Mrps7 – Small ribosomal subunit protein uS7m in Rattus norvegicus [Q5I0K8]

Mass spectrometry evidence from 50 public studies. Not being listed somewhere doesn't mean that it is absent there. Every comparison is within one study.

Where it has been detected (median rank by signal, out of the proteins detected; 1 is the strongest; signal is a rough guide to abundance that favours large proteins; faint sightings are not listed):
• R28 cells — #1300 of 4200 (1 study)
• left ventricle — #1500 of 5400 (1 study)
• kidney tubules — #1600 of 5900 (1 study)
• atrial cardiomyocytes — #1400 of 4400 (1 study)
• glomerulus — #1700 of 6200 (1 study)
• cultured neuronal cells — #1700 of 6300 (1 study)
• prostate — #1400 of 3900 (1 study)
• heart — #1600 of 4300 (8 studies, middle half 1200 to 1700)
• right ventricle — #1800 of 5300 (1 study)
• left atrium — #1900 of 5600 (1 study)
• right atrium — #2000 of 5700 (1 study)
• heart ventricle — #1200 of 2100 (1 study)
• primitive heart tube — #2300 of 7100 (1 study)
• INS-1E cells — #2800 of 10000 (1 study)
• kidney — #2300 of 6200 (4 studies, 1500 to 3500)
• cerebral cortex — #1900 of 3900 (1 study)
• INS-1 832/13 cells — #1700 of 3200 (1 study)
• heart primordium — #2700 of 7200 (1 study)
• lateral septum — #2000 of 3800 (1 study)
• cardiomyocytes — #1800 of 3000 (3 studies, 730 to 2000)
• neurointermediate lobe of pituitary — #2800 of 7400 (2 studies, 2600 to 3000)
• RCS cells — #2000 of 3400 (1 study)
• heart left ventricle — #2000 of 3300 (4 studies, 940 to 2300)
• INS-1 cells — #2500 of 5000 (1 study)
• spinal cord — #2700 of 5700 (2 studies, 2100 to 3400)
• liver — #2300 of 3500 (5 studies, 2000 to 4100)
• brain — #3000 of 5800 (2 studies, 2300 to 3600)
• bone marrow mesenchymal stromal cells — #3500 of 7300 (1 study)
• cortical neurons — #2900 of 4700 (1 study)
• hippocampus — #3500 of 6400 (4 studies, 3000 to 4000)
• NR8383 cells — #3400 of 6000 (1 study)
• frontal cortex — #3800 of 5800 (2 studies, 3000 to 4500)

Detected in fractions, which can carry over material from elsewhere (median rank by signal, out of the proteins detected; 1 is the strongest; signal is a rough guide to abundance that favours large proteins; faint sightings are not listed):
• INS-1E cells, membranes — #1300 of 9300 (1 study)

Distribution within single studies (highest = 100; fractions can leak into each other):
• fractions of INS-1E cells: membranes 100, whole 37, nucleus 34

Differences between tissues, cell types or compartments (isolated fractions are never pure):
• cardiac fibroblasts vs cardiomyocytes, in Rattus norvegicus: 2x lower (n=3)
• membrane fraction vs total lysate, in Rattus norvegicus INS-1E cells: 2.2x higher (n=3)
• lung vs kidney, in Rattus norvegicus: 3.5x lower (n=4)
• testis vs kidney, in Rattus norvegicus: 1.8x lower (n=4)